# Glycine max LOC100806287 – Uncharacterized protein

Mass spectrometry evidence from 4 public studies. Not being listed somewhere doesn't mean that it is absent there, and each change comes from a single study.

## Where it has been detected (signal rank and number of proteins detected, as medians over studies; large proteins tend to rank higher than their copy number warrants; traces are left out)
alternative protein food | #1200 of 4300 (1 study)
tempeh (microbial community with Glycine max) | #670 of 1100 (1 study)
tofu | #790 of 1300 (1 study)
radicle | #1200 of 3100 (1 study)
seed | #1500 of 3500 (1 study)